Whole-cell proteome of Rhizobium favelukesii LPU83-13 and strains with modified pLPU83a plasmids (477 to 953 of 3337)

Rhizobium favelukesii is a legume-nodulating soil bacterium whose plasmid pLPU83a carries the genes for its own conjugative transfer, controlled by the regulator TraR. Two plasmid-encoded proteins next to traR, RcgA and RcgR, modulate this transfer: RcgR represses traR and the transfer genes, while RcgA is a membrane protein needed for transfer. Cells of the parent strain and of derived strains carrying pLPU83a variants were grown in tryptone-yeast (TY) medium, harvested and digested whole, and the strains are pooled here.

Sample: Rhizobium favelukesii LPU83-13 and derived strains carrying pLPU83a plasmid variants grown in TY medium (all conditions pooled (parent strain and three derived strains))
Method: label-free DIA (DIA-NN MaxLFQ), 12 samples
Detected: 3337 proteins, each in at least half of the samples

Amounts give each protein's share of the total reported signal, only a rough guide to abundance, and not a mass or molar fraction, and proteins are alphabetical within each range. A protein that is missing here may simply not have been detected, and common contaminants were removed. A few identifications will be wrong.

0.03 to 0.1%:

| symbol | name |
| --- | --- |
| aapP | General L-amino acid transport system ATP-binding protein |
| accD | Acetyl-coenzyme A carboxylase carboxyl transferase subunit beta |
| apt | Adenine phosphoribosyltransferase |
| araG | L-arabinose transport ATP-binding protein araG |
| argF | Ornithine carbamoyltransferase |
| aroB | 3-dehydroquinate synthase |
| bdhA | D-beta-hydroxybutyrate dehydrogenase protein |
| braF | Phosphate import ATP-binding protein pstB |
| carB | Carbamoyl-phosphate synthase large chain |
| comL | Outer membrane protein assembly factor BamD |
| cspA5 | Cold shock protein |
| ctrA | Cell cycle transcriptional regulator ctrA Response regulator sokA |
| cvpA | Colicin V production protein Protein dedE |
| cycM | Cytochrome-c protein |
| cycY | Thiol:disulfide interchange protein |
| dapD | 2,3,4,5-tetrahydropyridine-2,6-dicarboxylate N-succinyltransferase |
| ddl | D-alanine--D-alanine ligase |
| dppD1 | Phosphate import ATP-binding protein pstB 2 |
| dppD3 | ABC transporter |
| dsb | UPF0413 protein |
| dut | Deoxyuridine 5'-triphosphate nucleotidohydrolase |
| fabB | 3-oxoacyl-(Acyl carrier protein) synthase I |
| fabI1 | Enoyl-[acyl-carrier-protein] reductase |
| fdsB | NAD-dependent formate dehydrogenase beta subunit |
| ffh | Signal recognition particle protein |
| frcC | Fructose transport system permease protein |
| gguC | GguC protein |
| gloB | Hydroxyacylglutathione hydrolase |
| gltX1 | Glutamate--tRNA ligase |
| glyS | Glycine--tRNA ligase beta subunit |
| gpmA | 2,3-bisphosphoglycerate-dependent phosphoglycerate mutase |
| gpt | Xanthine-guanine phosphoribosyltransferase |
| gshB | Glutathione synthetase |
| hisC3 | Histidinol-phosphate aminotransferase |
| hpf | Ribosome hibernation promoting factor |
| hutI | Imidazolonepropionase |
| ibpA | Small heat shock protein ibpA 16 kDa heat shock protein A |
| imp | LPS-assembly protein LptD |
| lemA | Putative 25,5 kDa protein in gyrB 5'region ORF219 |
| lepA | Elongation factor 4 |
| leuA | 2-isopropylmalate synthase |
| leuD | 3-isopropylmalate dehydratase small subunit |
| livM | High-affinity branched-chain amino acid transport system permease protein braE |
| lldD | L-lactate dehydrogenase (Cytochrome) |
| lpd | Dihydrolipoyl dehydrogenase |
| LPU83_0008 | Putative translocase transmembrane protein |
| LPU83_0053 | Putative conserved protein |
| LPU83_0119 | NAD(+) diphosphatase |
| LPU83_0322 | Putative aldo/keto reductase family oxidoreductase |
| LPU83_0486 | Putative conserved protein |
| LPU83_0562 | Putative osmoprotectant uptake system substrate-binding protein osmF |
| LPU83_0712 | Uncharacterized protein |
| LPU83_0859 | histidine kinase |
| LPU83_0962 | SMP-30/gluconolaconase/LRE domain protein |
| LPU83_1011 | D-2-hydroxyglutarate dehydrogenase, mitochondrial |
| LPU83_1038 | Secreted protein |
| LPU83_1279 | Electron transfer flavoprotein-ubiquinone oxidoreductase |
| LPU83_1353 | Putative 21,6 kDa protein in ahcY-hvrB intergenic region ORF5 |
| LPU83_1379 | 3-oxoacyl-[acyl-carrier-protein] reductase |
| LPU83_1646 | Aldo-keto reductase |
| LPU83_1756 | UPF0173 metal-dependent hydrolase LPU83_1756 |
| LPU83_1770 | NADH dehydrogenase |
| LPU83_1871 | Putative conserved protein |
| LPU83_1973 | NADH-ubiquinone oxidoreductase protein |
| LPU83_2131 | 3-oxoacyl-(Acyl carrier protein) synthase II |
| LPU83_2133 | Alcohol dehydrogenase zinc-binding domain protein |
| LPU83_2240 | Putative conserved protein |
| LPU83_2311 | Putative hydrolase ydeN |
| LPU83_2374 | Maltose-binding periplasmic protein MMBP |
| LPU83_2394 | Inosine-5'-monophosphate dehydrogenase IMP dehydrogenase |
| LPU83_2407 | UPF0118 membrane protein |
| LPU83_2429 | DUF883 domain-containing protein |
| LPU83_2594 | DUF3126 family protein |
| LPU83_2604 | Signal peptide protein |
| LPU83_2838 | Secreted protein |
| LPU83_2923 | Secreted protein |
| LPU83_3005 | Ancillary SecYEG translocon subunit |
| LPU83_3016 | YCII-related domain-containing protein |
| LPU83_3167 | Spermidine/putrescine import ATP-binding protein potA |
| LPU83_3332 | Dihydrodipicolinate synthase |
| LPU83_3498 | DUF465 domain-containing protein |
| LPU83_3622 | Putative glutamine amidotransferase |
| LPU83_3658 | Oxidoreductase domain-containing protein |
| LPU83_3776 | Putative lipoprotein |
| LPU83_3899 | Putative conserved protein |
| LPU83_3937 | Putative conserved protein |
| LPU83_4002 | Outer-membrane lipoprotein carrier protein |
| LPU83_4042 | aldehyde dehydrogenase (NAD(+)) |
| LPU83_4150 | 3-methylcrotonyl-CoA carboxylase |
| LPU83_4166 | Putative conserved protein |
| LPU83_pLPU83a_0037 | Methyltransferase |
| LPU83_pLPU83c_0179 | Aldehyde dehydrogenase |
| LPU83_pLPU83d_0134 | Glycosyltransferase |
| LPU83_pLPU83d_0283 | Putative acetyl-CoA acetyltransferase, cytosolic 2 |
| LPU83_pLPU83d_0290 | Putative ABC-type transport system, periplasmic component/surface lipoprotein |
| LPU83_pLPU83d_0584 | NAD-dependent epimerase/dehydratase domain-containing protein |
| LPU83_pLPU83d_0585 | Short-chain alcohol dehydrogenase |
| LPU83_pLPU83d_1463 | Tim44-like domain-containing protein |
| LPU83_pLPU83d_1482 | Putative transcriptional regulator |
| LPU83_pLPU83d_1543 | 2-keto-4-pentenoate hydratase |
| LPU83_pLPU83d_1798 | Putative dehydrogenase |
| lysA | Diaminopimelate decarboxylase |
| mdeA | Methionine-gamma-lyase |
| metC | Cystathionine beta-lyase |
| metG | Methionine--tRNA ligase |
| mntH1 | Divalent metal cation transporter MntH |
| ndvB | Cyclic beta-1,2-glucan synthetase |
| nifUch1 | Nitrogen fixation protein |
| noeK | Phosphomannomutase |
| ntrX | Two-component system, NtrC family, nitrogen regulation response regulator NtrX |
| osmC | Osmotically inducible protein |
| parB | Putative chromosome-partitioning protein parB |
| pcm5 | Protein-L-isoaspartate O-methyltransferase |
| pheT | Phenylalanine--tRNA ligase beta subunit |
| phhB | Putative pterin-4-alpha-carbinolamine dehydratase |
| phnA | Phosphonoacetate hydrolase |
| phoH | Phosphate starvation inducible protein |
| potA1 | Spermidine/putrescine import ATP-binding protein |
| potD1 | Spermidine/putrescine-binding periplasmic protein 2 SPBP |
| ppiA | Peptidyl-prolyl cis-trans isomerase |
| ptrB | Oligopeptidase B |
| pyrE | Orotate phosphoribosyltransferase |
| pyrG | CTP synthase |
| rbsB3 | Ribose transport system substrate-binding protein |
| rbsK1 | Ribokinase |
| rcaC | Protein rcaC |
| rdgB | dITP/XTP pyrophosphatase |
| ribE | Riboflavin synthase alpha chain |
| sdaA3 | L-serine dehydratase |
| thrA | Homoserine dehydrogenase |
| thrB | Homoserine kinase |
| trpS | Tryptophan--tRNA ligase |
| tyrS | Tyrosine--tRNA ligase |
| uspA | Putative conserved protein |
| xthA1 | Exodeoxyribonuclease III |
| xylA | Xylose isomerase |
| ychF | Ribosome-binding ATPase YchF |
| ygbF | Cell division coordinator CpoB |

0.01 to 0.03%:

| gene | protein |
| --- | --- |
| aatB | Aminotransferase |
| accB | Biotin carboxyl carrier protein of acetyl-CoA carboxylase |
| acdS | 1-aminocyclopropane-1-carboxylate deaminase |
| acrB | Multidrug resistance protein mdtC Multidrug transporter mdtC |
| acrF5 | Efflux pump membrane transporter |
| ada3 | Lipolytic protein G-D-S-L family |
| aggA | Alkaline protease secretion protein aprF |
| amaB3 | N-carbamoyl-L-amino-acid hydrolase |
| amn | AMP nucleosidase |
| ampC | Beta-lactamase |
| argC | N-acetyl-gamma-glutamyl-phosphate reductase |
| argH | Argininosuccinate lyase |
| argS | Arginine--tRNA ligase |
| aroA | 3-phosphoshikimate 1-carboxyvinyltransferase |
| aroC | Chorismate synthase |
| arsR | Arsenical resistance operon repressor |
| aspB3 | Aspartate transaminase protein |
| bhbA | Methylmalonyl-CoA mutase |
| bkdA1 | 2-oxoisovalerate dehydrogenase subunit alpha |
| bkdA2 | 2-oxoisovalerate dehydrogenase subunit beta |
| bkdB | Dihydrolipoamide acetyltransferase component of pyruvate dehydrogenase complex |
| carA | Carbamoyl-phosphate synthase small chain |
| cckA | histidine kinase |
| cdd | Cytidine deaminase |
| cheY3 | Putative transcriptional regulator ycf27 OmpR-like protein |
| chvI | Putative transcriptional regulator protein |
| clpA | ATP-dependent Clp protease ATP-binding subunit ClpA |
| cobL | Precorrin-6Y C-5,15-methyltransferase |
| cobT1 | Nicotinate-nucleotide--dimethylbenzimidazole phosphoribosyltransferase |
| cycF | Cytochrome c-556 Cytochrome c556 |
| CYSA | Sulfate/thiosulfate import ATP-binding protein cysA |
| cysD3 | O-acetylhomoserine (Thiol)-lyase |
| cysS | Cysteine--tRNA ligase |
| dadA | D-amino acid dehydrogenase |
| dapA1 | Dihydrodipicolinate synthase |
| dapE | Succinyl-diaminopimelate desuccinylase |
| degQ | Probable periplasmic serine endoprotease DegP-like |
| deoC | deoxyribose-phosphate aldolase |
| deoD | Purine nucleoside phosphorylase |
| dme | Malate dehydrogenase (Oxaloacetate-decarboxylating)(NADP+) |
| dnaB | Replicative DNA helicase |
| dppF1 | Phosphate import ATP-binding protein pstB |
| edd | Phosphogluconate dehydratase |
| engB | Probable GTP-binding protein EngB |
| exoK | Beta-glucanase |
| expG | Exopolysaccharide II synthesis transcriptional activator expG |
| fabG9 | 3-ketoacyl-(Acyl-carrier-protein) reductase |
| fabH | Beta-ketoacyl-[acyl-carrier-protein] synthase III |
| fadD | Long-chain acyl-CoA synthetase |
| fdxA | Ferredoxin |
| fhs | Formate--tetrahydrofolate ligase |
| folB | 7,8-dihydroneopterin aldolase |
| fpr | ferredoxin--NADP(+) reductase |
| frk | Fructokinase |
| fumB | Fumarate hydratase class I |
| fumC | Fumarate hydratase class II |
| gabDch | Succinate-semialdehyde dehydrogenase protein |
| gabT | 4-aminobutyrate aminotransferase |
| gal | D-galactose 1-dehydrogenase |
| gatA | Glutamyl-tRNA(Gln) amidotransferase subunit A |
| glcB | Malate synthase G |
| glcD | Glycolate oxidase subunit GlcD |
| glmU | Bifunctional protein GlmU |
| glnA1 | Glutamine synthetase |
| glnE | Bifunctional glutamine synthetase adenylyltransferase/adenylyl-removing enzyme |
| glpD | Glycerol-3-phosphate dehydrogenase |
| glpK3 | Glycerol kinase |
| gltD | Glutamate synthase subunit beta |
| gnd | 6-phosphogluconate dehydrogenase |
| gor | Glutathione reductase |
| gsh1 | Glutamate--cysteine ligase |
| gst | Glutathione-S-transferase |
| gstB | Glutathione S-transferase |
| gyrB | DNA gyrase subunit B |
| hemB | Delta-aminolevulinic acid dehydratase |
| hipO3 | Hippurate hydrolase |
| hisD | Histidinol dehydrogenase |
| hisS | Histidine--tRNA ligase |
| hisZ | ATP phosphoribosyltransferase regulatory subunit |
| hpt | Hypoxanthine phosphoribosyltransferase |
| hslO | 33 kDa chaperonin Heat shock protein 33 homolog |
| hslV | ATP-dependent protease subunit HslV |
| htrA | Probable periplasmic serine endoprotease DegP-like |
| hutU | Urocanate hydratase |
| ilvD | Dihydroxy-acid dehydratase |
| ilvI | Acetolactate synthase |
| iolC | 5-dehydro-2-deoxygluconokinase |
| iolD | 3D-(3,5/4)-trihydroxycyclohexane-1,2-dione hydrolase |
| iunH1 | Inosine-uridine preferring nucleoside hydrolase |
| iunH3 | Inosine-uridine preferring nucleoside hydrolase |
| kbl | 2-amino-3-ketobutyrate coenzyme A ligase |
| kdgK | 2-dehydro-3-deoxygluconokinase |
| kdsB1 | 3-deoxy-manno-octulosonate cytidylyltransferase |
| leuS | Leucine--tRNA ligase |
| lexA | LexA repressor |
| ligA | DNA ligase |
| ligT | RNA 2',3'-cyclic phosphodiesterase |
| lpdV | Dihydrolipoyl dehydrogenase |
| lppB | Lipoprotein nlpD |
| LPU83_0013 | Putative oxidoreductase protein |
| LPU83_0072 | Putative malate dehydrogenase protein |
| LPU83_0074 | Putative amino acid ABC transporter substrate-binding protein |
| LPU83_0089 | Rhamnosyl O-methyltransferase |
| LPU83_0090 | Putative methyltransferase |
| LPU83_0106 | Putative sugar kinase protein |
| LPU83_0134 | Putative conserved protein |
| LPU83_0199 | Putative aminotransferase protein |
| LPU83_0207 | Putative endopeptidase-related protein |
| LPU83_0209 | Putative leucine aminopeptidase protein |
| LPU83_0235 | Putative sugar ABC transporter, permease protein |
| LPU83_0237 | Putative sugar ABC transporter, ATP-binding protein |
| LPU83_0252 | Putative hydroxyacid dehydrogenase protein |
| LPU83_0308 | Putative conserved protein |
| LPU83_0371 | Putative conserved protein |
| LPU83_0379 | Glutathione S-transferase protein |
| LPU83_0399 | Ferritin Dps family protein |
| LPU83_0438 | Enoyl-CoA hydratase |
| LPU83_0469 | Putative O-sialoglycoprotein endopeptidase |
| LPU83_0471 | Putative universal stress protein |
| LPU83_0510 | AMP nucleosidase |
| LPU83_0511 | Putative conserved protein |
| LPU83_0515 | Putative carboxyphosphonoenolpyruvate phosphonomutase protein |
| LPU83_0569 | D-ribose pyranase |
| LPU83_0571 | Altronate hydrolase |
| LPU83_0637 | Uncharacterized protein |
| LPU83_0674 | Co-chaperone DjlA N-terminal domain-containing protein |
| LPU83_0738 | DUF2948 family protein |
| LPU83_0883 | Uncharacterized protein |
| LPU83_0907 | DUF937 domain-containing protein |
| LPU83_0926 | Aldo-keto reductase family 1 member C1 homolog |
| LPU83_1058 | SURF1-like protein |
| LPU83_1080 | Putative hydrolase phosphatase protein |
| LPU83_1107 | (S)-ureidoglycine aminohydrolase |
| LPU83_1136 | Protein erfK/srfK |
| LPU83_1148 | Cellulose synthesis regulatory protein |
| LPU83_1159 | DNA translocase ftsK |
| LPU83_1331 | NYN domain-containing protein |
| LPU83_1343 | Aldo-keto reductase family 1 member C1 homolog |
| LPU83_1368 | N-acetylmuramoyl-L-alanine amidase sle1 |
| LPU83_1421 | Lipoprotein |
| LPU83_1475 | Lipoprotein SmpA/OmlA domain-containing protein |
| LPU83_1628 | CoA-binding protein |
| LPU83_1776 | DSBA oxidoreductase |
| LPU83_1820 | Putative conserved protein |
| LPU83_1863 | IgA FC receptor |
| LPU83_1952 | DNA methyltransferase CcrM |
| LPU83_1990 | Putative conserved protein |
| LPU83_2045 | Putative sugar ABC transporter |
| LPU83_2091 | Putative conserved protein |
| LPU83_2148 | Putative conserved protein |
| LPU83_2150 | Putative aldo/keto reductase |
| LPU83_2172 | Activator of HSP90 ATPase 1 family protein |
| LPU83_2200 | Sugar ABC transporter, ATP-binding protein |
| LPU83_2202 | Sugar ABC transporter substrate-binding protein |
| LPU83_2204 | 6-phosphogluconate dehydrogenase NAD-binding |
| LPU83_2217 | Glutathione S-transferase |
| LPU83_2262 | Putative cell agglutination protein PB2C8,01 |
| LPU83_2305 | Lipoprotein |
| LPU83_2367 | Hydroxyacylglutathione hydrolase |
| LPU83_2403 | Putative NAD(P)H nitroreductase |
| LPU83_2411 | Phospholipase |
| LPU83_2465 | DUF72 domain-containing protein |
| LPU83_2570 | Uncharacterized protein |
| LPU83_2582 | Pentapeptide repeat-containing protein |
| LPU83_2585 | Glycerophosphodiester phosphodiesterase 1 |
| LPU83_2587 | Putative HIT-like protein MG132 |
| LPU83_2593 | Rho guanine nucleotide exchange factor 1 Lbc's second cousin |
| LPU83_2597 | Zinc finger CHCC-type domain-containing protein |
| LPU83_2659 | NmrA-like domain-containing protein |
| LPU83_2676 | Phosphoserine phosphatase |
| LPU83_2685 | Stringent starvation protein B |
| LPU83_2766 | Beta-lactamase hydrolase-like protein |
| LPU83_2779 | Putative spermidine/putrescine transport system ATP-binding protein |
| LPU83_2791 | Mannose-6-phosphate isomerase |
| LPU83_2881 | Putative RuBisCO transcriptional regulator |
| LPU83_2885 | YdhG-like domain-containing protein |
| LPU83_2934 | MaoC-like domain-containing protein |
| LPU83_2945 | PhoU domain-containing protein |
| LPU83_2986 | Transmembrane protein |
| LPU83_3045 | 2-oxo-4-hydroxy-4-carboxy-5-ureidoimidazoline decarboxylase |
| LPU83_3046 | Chitooligosaccharide deacetylase |
| LPU83_3058 | Aldehyde dehydrogenase (NAD+) |
| LPU83_3153 | Anti-sigma factor NepR domain-containing protein |
| LPU83_3171 | Multidrug resistance protein mdtA Multidrug transporter mdtA |
| LPU83_3208 | DUF1153 domain-containing protein |
| LPU83_3214 | DUF1134 domain-containing protein |
| LPU83_3220 | Cell surface glycoprotein 1 Outer layer protein B |
| LPU83_3263 | HTH-type transcriptional regulator iscR |
| LPU83_3311 | DUF2934 domain-containing protein |
| LPU83_3371 | LacI family transcription regulator |
| LPU83_3465 | Cell division protein ZapA |
| LPU83_3466 | DUF4164 family protein |
| LPU83_3483 | UPF0339 protein |
| LPU83_3549 | Band 7 domain-containing protein |
| LPU83_3569 | Alkaline phosphatase synthesis transcriptional regulatory protein phoP |
| LPU83_3574 | Secreted protein |
| LPU83_3719 | Transcriptional regulator, LysR family |
| LPU83_3722 | Multidrug efflux transporter |
| LPU83_3723 | TetR family transcriptional regulator |
| LPU83_3729 | Gluconolactonase |
| LPU83_3814 | Ribonucleoside-diphosphate reductase |
| LPU83_3826 | Putative two-component response regulator protein |
| LPU83_3850 | BolA-like protein |
| LPU83_3880 | Carbon-monoxide dehydrogenase small subunit |
| LPU83_3930 | Putative conserved protein |
| LPU83_3935 | Putative conserved protein |
| LPU83_3936 | Putative conserved protein |
| LPU83_3999 | Putative two-component response regulator protein |
| LPU83_4007 | 2-octaprenyl-6-methoxyphenol hydroxylase |
| LPU83_4147 | Methylglutaconyl-CoA hydratase |
| LPU83_4148 | Hydroxymethylglutaryl-CoA lyase |
| LPU83_4149 | 3-methylcrotonyl-CoA carboxylase alpha subunit |
| LPU83_4189 | Putative RNA methyltransferase |
| LPU83_pLPU83a_0049 | DUF2130 domain-containing protein |
| LPU83_pLPU83b_0279 | FAD dependent oxidoreductase |
| LPU83_pLPU83b_0323 | Replication protein B |
| LPU83_pLPU83b_0437 | Malonyl-CoA synthase |
| LPU83_pLPU83b_0462 | CSD domain-containing protein |
| LPU83_pLPU83c_0118 | DNA-damage-inducible protein J |
| LPU83_pLPU83c_0193 | Simple sugar transport system substrate-binding protein |
| LPU83_pLPU83c_0620 | 3-keto-5-aminohexanoate cleavage enzyme |
| LPU83_pLPU83c_0728 | Dodecin flavoprotein |
| LPU83_pLPU83d_0001 | Putative replication protein A |
| LPU83_pLPU83d_0010 | Trehalose utilization protein |
| LPU83_pLPU83d_0125 | S-adenosyl-L-methionine methyltransferase |
| LPU83_pLPU83d_0130 | ABC-type dipeptide transport system, periplasmic component |
| LPU83_pLPU83d_0190 | Plasmid partitioning protein RepB |
| LPU83_pLPU83d_0203 | Large extracellular alpha-helical protein |
| LPU83_pLPU83d_0212 | Copper chaperone PCu(A)C |
| LPU83_pLPU83d_0403 | Sugar ABC transporter |
| LPU83_pLPU83d_0467 | TetR family transcriptional regulator |
| LPU83_pLPU83d_0543 | DUF1778 domain-containing protein |
| LPU83_pLPU83d_0756 | ABC-type sugar transport system, periplasmic component |
| LPU83_pLPU83d_0803 | Putative membrane protein |
| LPU83_pLPU83d_0863 | 3-oxoacyl-ACP reductase |
| LPU83_pLPU83d_1091 | ABC transporter domain-containing protein |
| LPU83_pLPU83d_1338 | Periplasmic component of amino acid ABC-type transporter/signal transduction system |
| LPU83_pLPU83d_1389 | ATP-binding protein |
| LPU83_pLPU83d_1422 | N-acetyltransferase domain-containing protein |
| LPU83_pLPU83d_1458 | Putative nucleoside-diphosphate sugar epimerase |
| LPU83_pLPU83d_1516 | Extracellular solute-binding protein family 5 |
| LPU83_pLPU83d_1596 | Periplasmic component of amino acid ABC-type transporter/signal transduction system |
| LPU83_pLPU83d_1597 | Diguanylate cyclase (GGDEF) domain-containing protein |
| LPU83_pLPU83d_1616 | ABC transporter, substrate binding protein (Sugar) |
| LPU83_pLPU83d_1715 | Fido domain-containing protein |
| LPU83_pLPU83d_1830 | SnoaL-like domain-containing protein |
| LPU83_pLPU83d_1890 | Putative dehydrogenase |
| LPU83_pLPU83d_1892 | DUF2332 domain-containing protein |
| LPU83_pLPU83d_1908 | Putative transcriptional regulator |
| LPU83_pLPU83d_1915 | ABC-type uncharacterized transport system, periplasmic component |
| lpxA | Acyl-[acyl-carrier-protein]--UDP-N-acetylglucosamine O-acyltransferase |
| lpxD | UDP-3-O-acylglucosamine N-acyltransferase |
| lysS | Lysine--tRNA ligase |
| malE | Putative binding protein BruAb2_0484 |
| mcpV | Robable methyl-accepting chemotaxis protein |
| melA1 | Alpha-galactosidase |
| metF | Methylenetetrahydrofolate reductase |
| metH | Methionine synthase |
| metZ | O-succinylhomoserine sulfhydrylase |
| minD | Septum site-determining protein MinD |
| mobB | Molybdopterin-guanine dinucleotide biosynthesis protein |
| mraW | Ribosomal RNA small subunit methyltransferase H |
| mrp | Iron-sulfur cluster carrier protein |
| msrA | Peptide methionine sulfoxide reductase MsrA |
| msrB1 | Peptide methionine sulfoxide reductase MsrB |
| murD | UDP-N-acetylmuramoylalanine--D-glutamate ligase |
| murF | UDP-N-acetylmuramoyl-tripeptide--D-alanyl-D-alanine ligase |
| ntrC | DNA-binding transcriptional regulator NtrC |
| nuoI | NADH-quinone oxidoreductase subunit I |
| nuoJ | NADH-quinone oxidoreductase subunit J |
| nusB | Transcription antitermination protein NusB |
| obgE | GTPase Obg |
| paaZ | Bifunctional protein PaaZ |
| pabC | Endolytic murein transglycosylase |
| papS | Polynucleotide adenylyltransferase region |
| parC | DNA topoisomerase 4 subunit A |
| parE | DNA topoisomerase 4 subunit B |
| pdxJ | Pyridoxine 5'-phosphate synthase |
| pepA | Probable cytosol aminopeptidase |
| pepF | Oligoendopeptidase F |
| pepN | Aminopeptidase N |
| phnM1 | Phosphonate metabolism protein |
| pntA | NAD(P) transhydrogenase subunit alpha |
| pntB | NAD(P) transhydrogenase subunit beta |
| polA | DNA polymerase I |
| potA3 | Spermidine/putrescine import ATP-binding protein potA |
| potD | Spermidine/putrescine-binding periplasmic protein SPBP |
| ppnK | Inorganic polyphosphate/ATP-NAD kinase |
| prfA | Peptide chain release factor 1 |
| prfC | Peptide chain release factor 3 |
| proA | Gamma-glutamyl phosphate reductase |
| psd | Phosphatidylserine decarboxylase proenzyme |
| ptsN | Protein-N(Pi)-phosphohistidine-sugarphosphotransferase |
| ptsP3 | phosphoenolpyruvate--protein phosphotransferase |
| purC3 | Phosphoribosylaminoimidazole-succinocarboxamide synthase |
| purE | N5-carboxyaminoimidazole ribonucleotide mutase |
| purF | Amidophosphoribosyltransferase |
| purL | Phosphoribosylformylglycinamidine synthase subunit PurL |
| purM | Phosphoribosylformylglycinamidine cyclo-ligase |
| purQ | Phosphoribosylformylglycinamidine synthase subunit PurQ |
| pyrF | Orotidine 5'-phosphate decarboxylase |
| qor1 | NAD(P)H quinone oxidoreductase, PIG3 family |
| rbfA | Ribosome-binding factor A |
| relA | GTP pyrophosphokinase rsh |
| repA3 | Putative replication protein A |
| repB | RepB |
| rhiR | Regulatory protein rhiR |
| rhlE1 | DEAD-box ATP-dependent RNA helicase 30 |
| rnd | Ribonuclease D |
| rnd1 | RNAse D protein |
| ropB | Outer membrane protein A Outer membrane protein II |
| rpiA | Ribose-5-phosphate isomerase A |
| rsfS | Ribosomal silencing factor RsfS |
| rsmC | Methyltransferase small |
| scu | 3-hydroxyacyl-CoA dehydrogenase type-2 |
| serS | Serine--tRNA ligase |
| sfuA | Iron(III) ABC transporter, substrate-binding protein |
| sohB | Peptidase S49 |
| SPY3 | Putative UDP-N-acetylglucosamine-peptide N-acetylglucosaminyltransferase SPINDLY |
| sseA | 3-mercaptopyruvate sulfurtransferase |
| sufD | UPF0051 protein |
| sufS | Cysteine desulfurase |
| suhB3 | Inositol-1-monophosphatase |
| tacA | Nitrogen regulation protein NR(I) |
| tdh | L-threonine 3-dehydrogenase |
| tgt | Queuine tRNA-ribosyltransferase |
| thrC | Threonine synthase |
| thrS | Threonine--tRNA ligase |
| thyA | Thymidylate synthase |
| tldD | Protein tldD homolog |
| tolB1 | Vegetative incompatibility protein HET-E-1 |
| tolR | Biopolymer transport protein exbD |
| topA | DNA topoisomerase 1 |
| trxB | Thioredoxin reductase |
| ubiG1 | Ubiquinone biosynthesis O-methyltransferase |
| uppS | Isoprenyl transferase |
| uvrA | UvrABC system protein A |
| xseB | Exodeoxyribonuclease 7 small subunit |
| xylB | Xylulose kinase |